**sle1 (N-acetylmuramoyl-L-alanine amidase sle1) in Staphylococcus aureus [Q2G0U9]**

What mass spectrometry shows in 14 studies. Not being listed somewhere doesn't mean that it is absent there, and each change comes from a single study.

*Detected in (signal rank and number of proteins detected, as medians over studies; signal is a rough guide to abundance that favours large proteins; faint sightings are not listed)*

- cultured cells	rank 560 of 1500 (11 studies, middle half 400 to 760)

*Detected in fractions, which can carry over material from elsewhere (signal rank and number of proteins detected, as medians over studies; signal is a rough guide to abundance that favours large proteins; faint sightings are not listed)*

- cultured cells, cell surface	rank 24 of 750 (1 study)
- cultured cells, culture medium	rank 26 of 580 (3 studies, 22 to 140)

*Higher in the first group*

- stationary phase vs exponential phase, in Staphylococcus aureus NCTC8325 cultures in Mueller-Hinton broth: 3.1× (n=4)
- A549 cell infection environment vs TSB medium, in ciprofloxacin-resistant Staphylococcus aureus (strain NCTC 8325 background): 2.8× (n=3)
- 6 h vs 3 h of growth, in cells of Staphylococcus aureus USA300 LAC grown in TSB: 1.7× (n=4)
- 6 h vs 3 h of growth, in secreted proteins from Staphylococcus aureus USA300 LAC cultures grown in TSB: 2.9× (n=4)
- growth in milk vs growth on BHI, in Staphylococcus aureus JE2 (MRSA) cultures grown on agar: 1.9× (n=5)
- growth in milk vs growth on bovine serum, in Staphylococcus aureus JE2 (MRSA) cultures grown on agar: 9.3× (n=5)
- TiO2 nanotube surface vs plain 3D-printed titanium surface, in Staphylococcus aureus NCTC 8325 bacteria adhered to 3D-printed Ti-6Al-4V ELI surfaces for 8 h: 3× (n=3)

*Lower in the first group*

- sorafenib-resistant isolate (1st) vs wild type, in Staphylococcus aureus NCTC 8325 cells grown in B medium: 2.7× (n=4)
- sorafenib-resistant isolate (2nd) vs wild type, in Staphylococcus aureus NCTC 8325 cells grown in B medium: 2.2× (n=4)
- sorafenib-resistant isolate (3rd) vs wild type, in Staphylococcus aureus NCTC 8325 cells grown in B medium: 2.6× (n=4)
- xdrA mutant vs wild type, mid-exponential phase (5 h), in secreted proteins (TCA-precipitated culture supernatant) of Staphylococcus aureus USA300 LAC grown in TSB for 5 h: 1.6× (n=3)
- xdrA mutant vs wild type, stationary phase (15 h), in secreted proteins (TCA-precipitated culture supernatant) of Staphylococcus aureus USA300 LAC grown in TSB for 15 h: 2.4× (n=3)
- ciprofloxacin-resistant vs ciprofloxacin-sensitive strain, both in TSB medium, in ciprofloxacin-resistant Staphylococcus aureus (strain NCTC 8325 background) vs ciprofloxacin-sensitive Staphylococcus aureus (strain NCTC 8325 background): 3.5× (n=3)
- monensin-resistant mutant 1 vs susceptible parent strain, in Staphylococcus aureus USA300 JE2 strains grown in Mueller-Hinton broth: 1.6× (n=2)
- monensin-resistant mutant 2 vs susceptible parent strain, in Staphylococcus aureus USA300 JE2 strains grown in Mueller-Hinton broth: 1.8× (n=2)
- monensin-resistant mutant 3 vs susceptible parent strain, in Staphylococcus aureus USA300 JE2 strains grown in Mueller-Hinton broth: 1.7× (n=2)
- monensin-resistant mutant 4 vs susceptible parent strain, in Staphylococcus aureus USA300 JE2 strains grown in Mueller-Hinton broth: 2.3× (n=2)
- 3.13 µM I16 vs DMSO, exponential phase, in Staphylococcus aureus NCTC 8325 cultures in exponential growth phase: 3.5× (n=3)
- 6 µM L15 (5 h) vs DMSO, in Staphylococcus aureus USA300 Lac (JE2) cells: 3.3× (n=4)
- growth on bovine serum vs growth on BHI, in Staphylococcus aureus JE2 (MRSA) cultures grown on agar: 4.4× (n=5)

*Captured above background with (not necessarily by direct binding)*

- probe A-PM-P1 50 µM vs DMSO, in probe-labelled Staphylococcus aureus USA300 cells, avidin pull-down: 2.8× (n=4)
- probe Cl-PM-P1 1 µM vs DMSO, in probe-labelled Staphylococcus aureus USA300 cells, avidin pull-down: 3.1× (n=4)
- probe Cl-PM-P1 10 µM vs DMSO, in probe-labelled Staphylococcus aureus USA300 cells, avidin pull-down: 6.5× (n=4)